**Homo sapiens CHRM2 Muscarinic acetylcholine receptor M2**

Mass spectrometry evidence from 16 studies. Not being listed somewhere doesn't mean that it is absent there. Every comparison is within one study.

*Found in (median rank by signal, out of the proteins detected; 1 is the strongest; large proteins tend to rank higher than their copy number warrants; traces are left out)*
- MRC-5 cells — #2600 of 5900 (1 study)
- MRC-5 cells (Homo sapiens with Simian adenovirus Y25 with Severe acute respiratory syndrome coronavirus 2) — #2700 of 5900 (1 study)
- right atrial appendage — #2600 of 3900 (1 study)
- foreskin fibroblasts — #4600 of 7200 (1 study)
- fibroblasts (Homo sapiens with Murine respirovirus) — #4700 of 7300 (1 study)
- fibroblasts — #4800 of 7300 (1 study)
- HFFF-TERT fibroblasts (Homo sapiens with human cytomegalovirus) — #4900 of 7300 (1 study)

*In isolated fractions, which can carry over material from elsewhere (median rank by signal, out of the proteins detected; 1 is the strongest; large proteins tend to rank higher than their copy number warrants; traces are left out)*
- HFFF-TERT fibroblasts, cell surface — #220 of 1900 (2 studies, 150 to 280)
- MRC-5 cells, membranes — #740 of 2800 (1 study)
- SH-SY5Y cells, plasma membrane — #1200 of 4600 (1 study)

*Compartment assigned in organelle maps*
- cytoplasm (UniProt gives cell membrane and postsynaptic cell membrane) — MRC-5 cells
- plasma membrane — HFFF2 cells

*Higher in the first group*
- MG132 (from 2 h after infection) vs no MG132, in vaccinia virus infection at 12 h [human HFFF-TERT fibroblasts]: 1.3x (n=3)

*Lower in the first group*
- HCMV infection (72 h) vs mock, in wild-type cells [human HFF-1 foreskin fibroblasts]: quantified only in WT mock 72h (n=4)
- vaccinia virus infection (18 h) vs mock [human HFFF-TERT fibroblasts, cell-surface glycoprotein enrichment]: 1.8x (n=2)
- hydrogen peroxide (2 h, lysed 24 h later) vs untreated [proliferative early-passage human IMR90 lung fibroblasts]: 1.7x (n=3)

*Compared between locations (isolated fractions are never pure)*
- extracellular vesicle fraction vs soluble factor fraction [serum-free conditioned medium of human MRC5 lung fibroblasts]: quantified only in EV fraction (n=5)
- extracellular vesicles vs whole cell lysate [Homo sapiens trophectoderm stem cells]: quantified only in EVs (n=6)

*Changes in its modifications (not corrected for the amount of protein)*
- K222 ubiquitylation (GlyGly on lysine) (P08172): atrial fibrillation vs sinus rhythm [left atrial appendage tissue of patients undergoing cardiac valve surgery]: 1.6x higher (n=3)